== NFATC2IP, Nuclear factor of activated T cells 2 interacting protein, Chlorocebus sabaeus [A0A0D9R1Z5] ==

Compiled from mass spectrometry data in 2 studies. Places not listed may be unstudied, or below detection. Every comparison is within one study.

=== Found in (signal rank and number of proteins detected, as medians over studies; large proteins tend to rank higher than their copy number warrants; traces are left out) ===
- Vero E6 cells — no. 2600 of 4000 (1 study)
- COS-7 cells — no. 3800 of 7900 (1 study)
- Vero E6 cells (Chlorocebus sabaeus with Severe acute respiratory syndrome coronavirus 2) — no. 2900 of 4300 (1 study)